**Proteins in crude mitochondrial fractions from control-sgRNA human MOLM-13 leukemia cells (rows 1–300 of 2100)**

Human MOLM-13 acute myeloid leukemia cells expressing Cas9 were given a non-targeting control guide RNA (directed at luciferase). Mitochondria were then isolated with a commercial kit for cultured cells and their proteins measured by isobaric-tag mass spectrometry. This sample is the baseline against which loss of the cytochrome c oxidase subunit COX4I1 was compared.

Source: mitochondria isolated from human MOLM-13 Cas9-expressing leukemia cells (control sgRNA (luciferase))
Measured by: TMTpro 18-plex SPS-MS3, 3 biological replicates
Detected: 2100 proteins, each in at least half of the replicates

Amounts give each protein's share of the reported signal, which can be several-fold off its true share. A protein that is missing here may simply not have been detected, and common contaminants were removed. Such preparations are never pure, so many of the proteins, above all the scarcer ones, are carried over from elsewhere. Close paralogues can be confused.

| Symbol | Description | Amount (%) | Usual location |
| --- | --- | --- | --- |
| AHNAK | Neuroblast differentiation-associated protein AHNAK | 0.62 | nucleus |
| FLNA | Filamin-A | 0.6 | cytoplasm and cell cortex |
| MYH9 | Myosin-9 | 0.55 | cytoplasm and cytoskeleton |
| PRKDC | DNA-dependent protein kinase catalytic subunit | 0.49 | nucleus and nucleolus |
| LRPPRC | Leucine-rich PPR motif-containing protein, mitochondrial | 0.46 | mitochondrion and nucleus |
| HSP90AA1 | Heat shock protein HSP 90-alpha | 0.44 | nucleus and cytoplasm |
| CLTC | Clathrin heavy chain 1 | 0.43 | cytoplasmic vesicle membrane and membrane |
| ACTB | Actin, cytoplasmic 1 | 0.42 | cytoplasm and cytoskeleton |
| HSP90B1 | Endoplasmin | 0.41 | endoplasmic reticulum and sarcoplasmic reticulum lumen |
| MSN | Moesin | 0.4 | cell membrane and cytoplasm |
| GLUD1 | Glutamate dehydrogenase 1, mitochondrial | 0.36 | mitochondrion and endoplasmic reticulum |
| TUBB | Tubulin beta chain | 0.36 | cytoplasm and cytoskeleton |
| HSPA9 | Stress-70 protein, mitochondrial | 0.32 | mitochondrion and nucleus |
| ACTN4 | Alpha-actinin-4 | 0.32 | nucleus and cytoplasm |
| ATP5F1B | ATP synthase F(1) complex subunit beta, mitochondrial | 0.32 | mitochondrion |
| HSPD1 | 60 kDa heat shock protein, mitochondrial | 0.31 | mitochondrion |
| IMMT | MICOS complex subunit MIC60 | 0.31 | mitochondrion |
| PARP1 | Poly [ADP-ribose] polymerase 1 | 0.31 | chromosome and nucleus |
| HSPA8 | Heat shock cognate 71 kDa protein | 0.31 | cytoplasm and melanosome |
| RPS4X | Small ribosomal subunit protein eS4, X isoform | 0.3 | cytoplasm and nucleus |
| ATP5F1A | ATP synthase F(1) complex subunit alpha, mitochondrial | 0.3 | mitochondrion and cell membrane |
| EEF1A1 | Elongation factor 1-alpha 1 | 0.3 | cytoplasm and nucleus |
| NNT | NAD(P) transhydrogenase, mitochondrial | 0.29 | mitochondrion |
| EEF2 | Elongation factor 2 | 0.29 | cytoplasm and nucleus |
| PDIA3 | Protein disulfide-isomerase A3 | 0.29 | endoplasmic reticulum and melanosome |
| TUBA1C | Tubulin alpha-1C chain | 0.28 | cytoplasm and cytoskeleton |
| HSPA5 | Endoplasmic reticulum chaperone BiP | 0.28 | endoplasmic reticulum and melanosome |
| TLN1 | Talin-1 | 0.26 | cell projection and ruffle membrane |
| PKM | Pyruvate kinase PKM | 0.26 | cytoplasm and nucleus |
| P4HB | Protein disulfide-isomerase | 0.26 | endoplasmic reticulum and melanosome |
| HNRNPM | Heterogeneous nuclear ribonucleoprotein M | 0.25 | nucleus and nucleolus |
| NCL | Nucleolin | 0.25 | nucleus and nucleolus |
| HNRNPU | Heterogeneous nuclear ribonucleoprotein U | 0.25 | nucleus and chromosome |
| CS | Citrate synthase, mitochondrial | 0.25 | mitochondrion |
| ARPC2 | Actin-related protein 2/3 complex subunit 2 | 0.24 | cytoplasm and cytoskeleton |
| HADHB | Trifunctional enzyme subunit beta, mitochondrial | 0.24 | mitochondrion and endoplasmic reticulum |
| CCT8 | T-complex protein 1 subunit theta | 0.24 | cytoplasm and cytoskeleton |
| TRAP1 | Heat shock protein 75 kDa, mitochondrial | 0.23 | mitochondrion |
| GAPDH | Glyceraldehyde-3-phosphate dehydrogenase | 0.23 | cytoplasm and cytosol |
| DHX9 | ATP-dependent RNA helicase A | 0.23 | nucleus and nucleoplasm |
| NDUFS1 | NADH-ubiquinone oxidoreductase 75 kDa subunit, mitochondrial | 0.23 | mitochondrion |
| RPL4 | Large ribosomal subunit protein uL4 | 0.22 | cytoplasm |
| GNAI2 | Guanine nucleotide-binding protein G(i) subunit alpha-2 | 0.22 | cytoplasm and cytoskeleton |
| CALR | Calreticulin | 0.22 | endoplasmic reticulum and cytoplasm |
| CCT5 | T-complex protein 1 subunit epsilon | 0.21 | cytoplasm and cytoskeleton |
| SYNCRIP | Heterogeneous nuclear ribonucleoprotein Q | 0.21 | cytoplasm and microsome |
| ANXA4 | Annexin A4 | 0.21 | zymogen granule membrane |
| RPN1 | Dolichyl-diphosphooligosaccharide--protein glycosyltransferase subunit 1 | 0.21 | endoplasmic reticulum and melanosome |
| SND1 | Staphylococcal nuclease domain-containing protein 1 | 0.21 | cytoplasm and nucleus |
| TUFM | Elongation factor Tu, mitochondrial | 0.21 | mitochondrion |
| RPS9 | Small ribosomal subunit protein uS4 | 0.21 | cytoplasm and nucleus |
| RPL3 | Large ribosomal subunit protein uL3 | 0.2 | nucleus and nucleolus |
| ITGAL | Integrin alpha-L | 0.2 | cell membrane |
| EPRS1 | Bifunctional glutamate/proline--tRNA ligase | 0.2 | cytoplasm and cytosol |
| ATP1A1 | Sodium/potassium-transporting ATPase subunit alpha-1 | 0.2 | cell membrane and basolateral cell membrane |
| H4C1 | Histone H4 | 0.2 | nucleus and chromosome |
| CAD | Multifunctional protein CAD | 0.2 | cytoplasm and nucleus |
| TARS1 | Threonine--tRNA ligase 1, cytoplasmic | 0.2 | cytoplasm |
| ALDOA | Fructose-bisphosphate aldolase A | 0.19 | cytoplasm and myofibril |
| GCN1 | Stalled ribosome sensor GCN1 | 0.19 | cytoplasm |
| TIMM44 | Mitochondrial import inner membrane translocase subunit TIM44 | 0.19 | mitochondrion |
| DARS1 | Aspartate--tRNA ligase, cytoplasmic | 0.19 | cytoplasm and cytosol |
| SHMT2 | Serine hydroxymethyltransferase, mitochondrial | 0.19 | mitochondrion and cytoplasm |
| VARS1 | Valine--tRNA ligase | 0.19 |  |
| IARS2 | Isoleucine--tRNA ligase, mitochondrial | 0.19 | mitochondrion |
| HADHA | Trifunctional enzyme subunit alpha, mitochondrial | 0.19 | mitochondrion |
| SLC25A6 | ADP/ATP translocase 3 | 0.19 | mitochondrion and membrane |
| ACLY | ATP-citrate synthase | 0.19 | cytoplasm and cytosol |
| LMNB1 | Lamin-B1 | 0.19 | nucleus |
| DDX5 | Probable ATP-dependent RNA helicase DDX5 | 0.19 | nucleus and nucleolus |
| TRIM28 | Transcription intermediary factor 1-beta | 0.19 | nucleus |
| RACK1 | Small ribosomal subunit protein RACK1 | 0.18 | cell membrane and cytoplasm |
| ANXA6 | Annexin A6 | 0.18 | cytoplasm and melanosome |
| PPA2 | Inorganic pyrophosphatase 2, mitochondrial | 0.18 | mitochondrion |
| PTPRC | Receptor-type tyrosine-protein phosphatase C | 0.18 | cell membrane and membrane raft |
| PGK1 | Phosphoglycerate kinase 1 | 0.18 | cytoplasm and cytosol |
| ACO2 | Aconitate hydratase, mitochondrial | 0.18 | mitochondrion |
| NCF1B | Putative neutrophil cytosol factor 1B | 0.18 | cytoplasm |
| PLEC | Plectin | 0.18 | cytoplasm and cytoskeleton |
| ITGB2 | Integrin beta-2 | 0.18 | cell membrane and membrane raft |
| VDAC1 | Non-selective voltage-gated ion channel VDAC1 | 0.18 | mitochondrion and cell membrane |
| IDH2 | Isocitrate dehydrogenase [NADP], mitochondrial | 0.18 | mitochondrion |
| MTHFD1 | C-1-tetrahydrofolate synthase, cytoplasmic | 0.18 | cytoplasm |
| RPL7 | Large ribosomal subunit protein uL30 | 0.18 | cytoplasm |
| MACROH2A1 | Core histone macro-H2A.1 | 0.17 | nucleus and chromosome |
| CES1 | Liver carboxylesterase 1 | 0.17 | endoplasmic reticulum and cytoplasm |
| CAT | Catalase | 0.17 | peroxisome |
| MDH2 | Malate dehydrogenase, mitochondrial | 0.17 | mitochondrion |
| VCP | Transitional endoplasmic reticulum ATPase | 0.17 | cytoplasm and cytosol |
| ANXA2 | Annexin A2 | 0.17 | secreted and extracellular space |
| LCP1 | Plastin-2 | 0.17 | cytoplasm and cytoskeleton |
| PRDX1 | Peroxiredoxin-1 | 0.17 | cytoplasm and melanosome |
| FERMT3 | Fermitin family homolog 3 | 0.17 | cell projection and podosome |
| SDHA | Succinate dehydrogenase [ubiquinone] flavoprotein subunit, mitochondrial | 0.17 | mitochondrion |
| PFN1 | Profilin-1 | 0.17 | cytoplasm and cytoskeleton |
| RPS27A | Ubiquitin-ribosomal protein eS31 fusion protein | 0.17 | cytoplasm and nucleus |
| GALNT2 | Polypeptide N-acetylgalactosaminyltransferase 2 | 0.17 | Golgi and secreted |
| SEC63 | Translocation protein SEC63 homolog | 0.17 | endoplasmic reticulum |
| XRCC5 | X-ray repair cross-complementing protein 5 | 0.16 | nucleus and nucleolus |
| FASN | Fatty acid synthase | 0.16 | cytoplasm and melanosome |
| EIF4A1 | Eukaryotic initiation factor 4A-I | 0.16 | cytoplasm and perinuclear region |
| MYO1G | Unconventional myosin-Ig | 0.16 | cell membrane and cell projection |
| VIM | Vimentin | 0.16 | cytoplasm and cytoskeleton |
| SUCLG1 | Succinate--CoA ligase [ADP/GDP-forming] subunit alpha, mitochondrial | 0.16 | mitochondrion |
| ACAT1 | Acetyl-CoA acetyltransferase, mitochondrial | 0.16 | mitochondrion |
| TMED10 | Transmembrane emp24 domain-containing protein 10 | 0.16 | endoplasmic reticulum and Golgi |
| TNPO1 | Transportin-1 | 0.16 | cytoplasm and nucleus |
| HNRNPD | Heterogeneous nuclear ribonucleoprotein D0 | 0.16 | nucleus and cytoplasm |
| MAN2B1 | Lysosomal alpha-mannosidase | 0.16 | lysosome |
| CANX | Calnexin | 0.16 | endoplasmic reticulum and mitochondrion |
| CCT4 | T-complex protein 1 subunit delta | 0.16 | cytoplasm and melanosome |
| HNRNPF | Heterogeneous nuclear ribonucleoprotein F | 0.16 | nucleus and nucleoplasm |
| FH | Fumarate hydratase, mitochondrial | 0.16 | mitochondrion and cytoplasm |
| EIF4A3 | Eukaryotic initiation factor 4A-III | 0.16 | nucleus and cytoplasm |
| CCT2 | T-complex protein 1 subunit beta | 0.16 | cytoplasm |
| ACADVL | Very long-chain specific acyl-CoA dehydrogenase, mitochondrial | 0.16 | mitochondrion |
| TOMM70 | Mitochondrial import receptor subunit TOM70 | 0.15 | mitochondrion |
| VDAC3 | Non-selective voltage-gated ion channel VDAC3 | 0.15 | mitochondrion and membrane |
| GANAB | Neutral alpha-glucosidase AB | 0.15 | endoplasmic reticulum and Golgi |
| RPS3A | Small ribosomal subunit protein eS1 | 0.15 | cytoplasm and nucleus |
| HNRNPA2B1 | Heterogeneous nuclear ribonucleoproteins A2/B1 | 0.15 | nucleus and nucleoplasm |
| PPIA | Peptidyl-prolyl cis-trans isomerase A | 0.15 | cytoplasm and secreted |
| CLIC1 | Chloride intracellular channel protein 1 | 0.15 | nucleus and cytoplasm |
| HSP90AB1 | Heat shock protein HSP 90-beta | 0.15 | cytoplasm and melanosome |
| PRPF8 | Pre-mRNA-processing-splicing factor 8 | 0.15 | nucleus |
| NOMO2 | BOS complex subunit NOMO2 | 0.14 | endoplasmic reticulum |
| XRCC6 | X-ray repair cross-complementing protein 6 | 0.14 | nucleus and chromosome |
| PRKCD | Protein kinase C delta type | 0.14 | cytoplasm and perinuclear region |
| ACADM | Medium-chain specific acyl-CoA dehydrogenase, mitochondrial | 0.14 | mitochondrion |
| CCT7 | T-complex protein 1 subunit eta | 0.14 | cytoplasm |
| RPL6 | Large ribosomal subunit protein eL6 | 0.14 | cytoplasm and cytosol |
| ERP29 | Endoplasmic reticulum resident protein 29 | 0.14 | endoplasmic reticulum and melanosome |
| RPL7A | Large ribosomal subunit protein eL8 | 0.14 | cytoplasm |
| SAMHD1 | Deoxynucleoside triphosphate triphosphohydrolase SAMHD1 | 0.14 | nucleus and chromosome |
| AFG3L2 | Mitochondrial inner membrane m-AAA protease component AFG3L2 | 0.14 | mitochondrion |
| EIF3A | Eukaryotic translation initiation factor 3 subunit A | 0.14 | cytoplasm |
| YARS1 | Tyrosine--tRNA ligase, cytoplasmic | 0.14 | cytoplasm and nucleus |
| EEF1G | Elongation factor 1-gamma | 0.14 |  |
| DNAJC3 | DnaJ homolog subfamily C member 3 | 0.14 | endoplasmic reticulum |
| MATR3 | Matrin-3 | 0.14 | nucleus |
| COPB1 | Coatomer subunit beta | 0.14 | cytoplasm and Golgi |
| TOP2B | DNA topoisomerase 2-beta | 0.13 | nucleus and nucleolus |
| RPL13A | Large ribosomal subunit protein uL13 | 0.13 | cytoplasm |
| NPM1 | Nucleophosmin | 0.13 | nucleus and nucleolus |
| PPP2R1A | Serine/threonine-protein phosphatase 2A 65 kDa regulatory subunit A alpha isoform | 0.13 | cytoplasm and nucleus |
| ALDH18A1 | Delta-1-pyrroline-5-carboxylate synthase | 0.13 | mitochondrion |
| CCT3 | T-complex protein 1 subunit gamma | 0.13 | cytoplasm |
| ACTR3 | Actin-related protein 3 | 0.13 | cytoplasm and cytoskeleton |
| DDX21 | Nucleolar RNA helicase 2 | 0.13 | nucleus and nucleolus |
| ATP5PO | ATP synthase peripheral stalk subunit OSCP, mitochondrial | 0.13 | mitochondrion |
| GSN | Gelsolin | 0.13 | cytoplasm and cytoskeleton |
| GLG1 | Golgi apparatus protein 1 | 0.13 | Golgi and cytoplasm |
| NAA15 | N-alpha-acetyltransferase 15, NatA auxiliary subunit | 0.13 | cytoplasm and nucleus |
| PUS1 | Pseudouridylate synthase 1 homolog | 0.13 | mitochondrion and nucleus |
| RPS11 | Small ribosomal subunit protein uS17 | 0.13 | cytoplasm and nucleus |
| EIF5B | Eukaryotic translation initiation factor 5B | 0.13 | cytoplasm |
| GOT2 | Aspartate aminotransferase, mitochondrial | 0.13 | mitochondrion and cell membrane |
| PNPT1 | Polyribonucleotide nucleotidyltransferase 1, mitochondrial | 0.13 | cytoplasm and mitochondrion |
| TFAM | Transcription factor A, mitochondrial | 0.13 | mitochondrion |
| RPL14 | Large ribosomal subunit protein eL14 | 0.13 | cytoplasm |
| RAN | GTP-binding nuclear protein Ran | 0.13 | nucleus and cytoplasm |
| ESYT1 | Extended synaptotagmin-1 | 0.13 | endoplasmic reticulum and cell membrane |
| RAB8B | Ras-related protein Rab-8B | 0.13 | cell membrane and cytoplasmic vesicle |
| DLD | Dihydrolipoyl dehydrogenase, mitochondrial | 0.13 | mitochondrion and nucleus |
| CCT6A | T-complex protein 1 subunit zeta | 0.13 | cytoplasm |
| UQCRC2 | Cytochrome b-c1 complex subunit 2, mitochondrial | 0.13 | mitochondrion |
| PHB1 | Prohibitin 1 | 0.13 | mitochondrion and nucleus |
| ATP5F1C | ATP synthase F(1) complex subunit gamma, mitochondrial | 0.12 | mitochondrion |
| ALDH1L2 | Mitochondrial 10-formyltetrahydrofolate dehydrogenase | 0.12 | mitochondrion |
| RPS18 | Small ribosomal subunit protein uS13 | 0.12 | cytoplasm |
| BZW2 | eIF5-mimic protein 1 | 0.12 | cytoplasm |
| MCM3 | DNA replication licensing factor MCM3 | 0.12 | nucleus and chromosome |
| NDUFS2 | NADH dehydrogenase [ubiquinone] iron-sulfur protein 2, mitochondrial | 0.12 | mitochondrion |
| ENO1 | Alpha-enolase | 0.12 | cytoplasm and cell membrane |
| RPL10 | Large ribosomal subunit protein uL16 | 0.12 | cytoplasm |
| HSPH1 | Heat shock protein 105 kDa | 0.12 | cytoplasm |
| NUP98 | Nuclear pore complex protein Nup98-Nup96 | 0.12 | nucleus and nuclear pore complex |
| SACM1L | Phosphatidylinositol-3-phosphatase SAC1 | 0.12 | endoplasmic reticulum and Golgi |
| COX4I1 | Cytochrome c oxidase subunit 4 isoform 1, mitochondrial | 0.12 | mitochondrion |
| HYOU1 | Hypoxia up-regulated protein 1 | 0.12 | endoplasmic reticulum |
| DDX3X | ATP-dependent RNA helicase DDX3X | 0.12 | cell membrane and nucleus |
| TFRC | Transferrin receptor protein 1 | 0.12 | cell membrane and melanosome |
| SSRP1 | FACT complex subunit SSRP1 | 0.12 | nucleus and nucleolus |
| PABPC1 | Polyadenylate-binding protein 1 | 0.12 | cytoplasm and stress granule |
| VWA8 | von Willebrand factor A domain-containing protein 8 | 0.12 | mitochondrion and peroxisome |
| SQOR | Sulfide:quinone oxidoreductase, mitochondrial | 0.12 | mitochondrion |
| RPL12 | Large ribosomal subunit protein uL11 | 0.12 | cytoplasm |
| SNRNP200 | U5 small nuclear ribonucleoprotein 200 kDa helicase | 0.12 | nucleus |
| GSTK1 | Glutathione S-transferase kappa 1 | 0.12 | peroxisome |
| XPO1 | Exportin-1 | 0.12 | cytoplasm and nucleus |
| DDX39B | Spliceosome RNA helicase DDX39B | 0.12 | nucleus and cytoplasm |
| TCP1 | T-complex protein 1 subunit alpha | 0.12 | cytoplasm and cytosol |
| RPS2 | Small ribosomal subunit protein uS5 | 0.12 | cytoplasm and nucleus |
| DNAJA1 | DnaJ homolog subfamily A member 1 | 0.12 | membrane and cytoplasm |
| CORO1A | Coronin-1A | 0.12 | cytoplasm and cytoskeleton |
| KARS1 | Lysine--tRNA ligase | 0.12 | cytoplasm and cytosol |
| PHB2 | Prohibitin-2 | 0.12 | mitochondrion and cytoplasm |
| ACSL1 | Long-chain-fatty-acid--CoA ligase 1 | 0.12 | mitochondrion and peroxisome |
| NSF | Vesicle-fusing ATPase | 0.12 | cytoplasm |
| RPS3 | Small ribosomal subunit protein uS3 | 0.12 | cytoplasm and nucleus |
| POR | NADPH--cytochrome P450 reductase | 0.11 | endoplasmic reticulum |
| CYB5R3 | NADH-cytochrome b5 reductase 3 | 0.11 | endoplasmic reticulum and mitochondrion |
| SLC3A2 | Amino acid transporter heavy chain SLC3A2 | 0.11 | apical cell membrane and cell membrane |
| EEF1B2 | Elongation factor 1-beta | 0.11 |  |
| IMPDH2 | Inosine-5'-monophosphate dehydrogenase 2 | 0.11 | cytoplasm and nucleus |
| ERLIN1 | Erlin-1 | 0.11 | endoplasmic reticulum |
| DNM2 | Dynamin-2 | 0.11 | cytoplasm and cytoskeleton |
| AIFM1 | Apoptosis-inducing factor 1, mitochondrial | 0.11 | mitochondrion and cytoplasm |
| FSCN1 | Fascin | 0.11 | cytoplasm and cytosol |
| ETFB | Electron transfer flavoprotein subunit beta | 0.11 | mitochondrion |
| DOCK8 | Dedicator of cytokinesis protein 8 | 0.11 | cytoplasm and cell membrane |
| SLC25A3 | Solute carrier family 25 member 3 | 0.11 | mitochondrion |
| HSD17B4 | Peroxisomal multifunctional enzyme type 2 | 0.11 | peroxisome |
| NONO | Non-POU domain-containing octamer-binding protein | 0.11 | nucleus and nucleolus |
| COLGALT1 | Procollagen galactosyltransferase 1 | 0.11 | endoplasmic reticulum |
| DLAT | Dihydrolipoyllysine-residue acetyltransferase component of pyruvate dehydrogenase complex, mitochondrial | 0.11 | mitochondrion |
| HSD17B11 | Estradiol 17-beta-dehydrogenase 11 | 0.11 | endoplasmic reticulum and lipid droplet |
| RPL32 | Large ribosomal subunit protein eL32 | 0.11 | cytoplasm |
| RPN2 | Dolichyl-diphosphooligosaccharide--protein glycosyltransferase subunit 2 | 0.11 | endoplasmic reticulum |
| NDUFA9 | NADH dehydrogenase [ubiquinone] 1 alpha subcomplex subunit 9, mitochondrial | 0.11 | mitochondrion |
| HNRNPK | Heterogeneous nuclear ribonucleoprotein K | 0.11 | cytoplasm and nucleus |
| ATP13A1 | Endoplasmic reticulum transmembrane helix translocase | 0.11 | endoplasmic reticulum |
| EIF5A | Eukaryotic translation initiation factor 5A-1 | 0.11 | cytoplasm and nucleus |
| TM9SF3 | Transmembrane 9 superfamily member 3 | 0.11 | membrane |
| ESYT2 | Extended synaptotagmin-2 | 0.11 | cell membrane and endoplasmic reticulum |
| EZR | Ezrin | 0.11 | apical cell membrane and cell projection |
| HSPE1 | 10 kDa heat shock protein, mitochondrial | 0.11 | mitochondrion |
| RAB7A | Ras-related protein Rab-7a | 0.11 | cytoplasmic vesicle and phagosome membrane |
| VDAC2 | Non-selective voltage-gated ion channel VDAC2 | 0.11 | mitochondrion and membrane |
| NDUFS3 | NADH dehydrogenase [ubiquinone] iron-sulfur protein 3, mitochondrial | 0.11 | mitochondrion |
| NUCB2 | Nucleobindin-2 | 0.11 | Golgi and membrane |
| CAP1 | Adenylyl cyclase-associated protein 1 | 0.11 | cell membrane |
| ABCB10 | ATP-binding cassette sub-family B member 10, mitochondrial | 0.1 | mitochondrion |
| TOP1 | DNA topoisomerase 1 | 0.1 | nucleus and nucleolus |
| SAR1A | Small COPII coat GTPase SAR1A | 0.1 | endoplasmic reticulum and Golgi |
| NDUFV1 | NADH dehydrogenase [ubiquinone] flavoprotein 1, mitochondrial | 0.1 | mitochondrion |
| RPL23 | Large ribosomal subunit protein uL14 | 0.1 | cytoplasm |
| NARS1 | Asparagine--tRNA ligase, cytoplasmic | 0.1 | cytoplasm |
| ATP5PB | ATP synthase peripheral stalk subunit b, mitochondrial | 0.1 | mitochondrion |
| CFL1 | Cofilin-1 | 0.1 | nucleus and cytoplasm |
| HNRNPL | Heterogeneous nuclear ribonucleoprotein L | 0.1 | nucleus and nucleoplasm |
| YWHAZ | 14-3-3 protein zeta/delta | 0.1 | cytoplasm and melanosome |
| IGF2R | Cation-independent mannose-6-phosphate receptor | 0.1 | Golgi and endosome membrane |
| CD44 | CD44 antigen | 0.1 | cell membrane and cell projection |
| GNA13 | Guanine nucleotide-binding protein subunit alpha-13 | 0.1 | cell membrane and melanosome |
| RPSA | Small ribosomal subunit protein uS2 | 0.1 | cell membrane and cytoplasm |
| PECAM1 | Platelet endothelial cell adhesion molecule | 0.1 | cell membrane and membrane raft |
| SCP2 | Sterol carrier protein 2 | 0.1 | peroxisome and cytoplasm |
| SERPINH1 | Serpin H1 | 0.1 | endoplasmic reticulum |
| GARS1 | Glycine--tRNA ligase | 0.1 | cytoplasm and cell projection |
| ATAD3A | ATPase family AAA domain-containing protein 3A | 0.1 | mitochondrion |
| ACAD9 | Complex I assembly factor ACAD9, mitochondrial | 0.099 | mitochondrion |
| APMAP | Adipocyte plasma membrane-associated protein | 0.099 | membrane |
| RPL21 | Large ribosomal subunit protein eL21 | 0.098 | cytoplasm and cytosol |
| ILF3 | Interleukin enhancer-binding factor 3 | 0.098 | nucleus and nucleolus |
| UQCRC1 | Cytochrome b-c1 complex subunit 1, mitochondrial | 0.098 | mitochondrion |
| GFM1 | Elongation factor G, mitochondrial | 0.098 | mitochondrion |
| ILF2 | Interleukin enhancer-binding factor 2 | 0.098 | nucleus and nucleolus |
| HEXB | Beta-hexosaminidase subunit beta | 0.097 | lysosome and cytoplasmic vesicle |
| CTSD | Cathepsin D | 0.097 | lysosome and melanosome |
| MCM6 | DNA replication licensing factor MCM6 | 0.097 | nucleus and chromosome |
| ETFA | Electron transfer flavoprotein subunit alpha, mitochondrial | 0.097 | mitochondrion |
| RPS6KA1 | Ribosomal protein S6 kinase alpha-1 | 0.096 | nucleus and cytoplasm |
| SEC11A | Signal peptidase complex catalytic subunit SEC11A | 0.096 | endoplasmic reticulum |
| LARS1 | Leucine--tRNA ligase, cytoplasmic | 0.096 | cytoplasm |
| SUCLG2 | Succinate--CoA ligase [GDP-forming] subunit beta, mitochondrial | 0.096 | mitochondrion |
| GSPT1 | Eukaryotic peptide chain release factor GTP-binding subunit ERF3A | 0.096 |  |
| DYNC1H1 | Cytoplasmic dynein 1 heavy chain 1 | 0.095 | cytoplasm and cytoskeleton |
| RPL19 | Large ribosomal subunit protein eL19 | 0.095 | cytoplasm |
| LONP1 | Lon protease homolog, mitochondrial | 0.095 | mitochondrion |
| ECPAS | Proteasome adapter and scaffold protein ECM29 | 0.095 | endoplasmic reticulum and endosome |
| ATP5PD | ATP synthase peripheral stalk subunit d, mitochondrial | 0.095 | mitochondrion |
| NUP155 | Nuclear pore complex protein Nup155 | 0.094 | nucleus and nuclear pore complex |
| ECHS1 | Enoyl-CoA hydratase, mitochondrial | 0.094 | mitochondrion |
| SDHB | Succinate dehydrogenase [ubiquinone] iron-sulfur subunit, mitochondrial | 0.094 | mitochondrion |
| ARHGEF1 | Rho guanine nucleotide exchange factor 1 | 0.094 | cytoplasm and membrane |
| AHCY | Adenosylhomocysteinase | 0.094 | cytoplasm and melanosome |
| PGAM5 | Serine/threonine-protein phosphatase PGAM5, mitochondrial | 0.093 | mitochondrion |
| H1-4 | Histone H1.4 | 0.093 | nucleus and chromosome |
| RPLP0 | Large ribosomal subunit protein uL10 | 0.093 | nucleus and cytoplasm |
| ESD | S-formylglutathione hydrolase | 0.092 | cytoplasm and cytoplasmic vesicle |
| DAP3 | Small ribosomal subunit protein mS29 | 0.092 | mitochondrion |
| TMEM43 | Transmembrane protein 43 | 0.092 | endoplasmic reticulum and nucleus |
| FLNB | Filamin-B | 0.092 | cytoplasm and cell cortex |
| LGALS1 | Galectin-1 | 0.091 | secreted and extracellular space |
| HNRNPC | Heterogeneous nuclear ribonucleoproteins C1/C2 | 0.091 | nucleus |
| ARPC1B | Actin-related protein 2/3 complex subunit 1B | 0.091 | cytoplasm and cytoskeleton |
| HMGB2 | High mobility group protein B2 | 0.091 | nucleus and chromosome |
| KTN1 | Kinectin | 0.091 | endoplasmic reticulum |
| HNRNPA1 | Heterogeneous nuclear ribonucleoprotein A1 | 0.091 | nucleus and cytoplasm |
| PCK2 | Phosphoenolpyruvate carboxykinase [GTP], mitochondrial | 0.091 | mitochondrion |
| RPS12 | Small ribosomal subunit protein eS12 | 0.091 | cytoplasm and nucleus |
| LDHA | L-lactate dehydrogenase A chain | 0.091 | cytoplasm |
| SEL1L | Protein sel-1 homolog 1 | 0.09 | endoplasmic reticulum |
| ARHGAP45 | Rho GTPase-activating protein 45 | 0.09 | cytoplasm and cell projection |
| GRPEL1 | GrpE protein homolog 1, mitochondrial | 0.09 | mitochondrion |
| H2BC18 | Histone H2B type 2-F | 0.09 | nucleus and chromosome |
| H1-5 | Histone H1.5 | 0.09 | nucleus and chromosome |
| POLDIP2 | Polymerase delta-interacting protein 2 | 0.089 | mitochondrion and nucleus |
| PMPCA | Mitochondrial-processing peptidase subunit alpha | 0.089 | mitochondrion |

Large cytoskeletal and cytosolic proteins such as AHNAK, filamin-A and myosin-9 rank alongside abundant mitochondrial proteins like LRPPRC, glutamate dehydrogenase, mortalin (HSPA9) and ATP synthase subunits. This kind of kit yields a crude mitochondrial fraction that carries over cytosolic, cytoskeletal and ER material, so rank here does not mean mitochondrial location.